Title: pstS (Phosphate-binding protein PstS) in Burkholderia cenocepacia

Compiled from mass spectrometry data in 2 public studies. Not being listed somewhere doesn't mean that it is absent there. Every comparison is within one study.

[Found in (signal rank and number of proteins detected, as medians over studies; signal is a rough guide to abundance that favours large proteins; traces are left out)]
cultured cells | no. 160 of 2200 (2 studies, 92 to 230)

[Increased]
pglL deletion vs wild type [Burkholderia cenocepacia K56-2 whole cells grown in LB]: 2.5x (n=5)
OGC deletion vs wild type [Burkholderia cenocepacia K56-2 whole cells grown in LB]: 2.3x (n=5)
pglL and OGC double deletion vs wild type [Burkholderia cenocepacia K56-2 whole cells grown in LB]: 2.5x (n=5)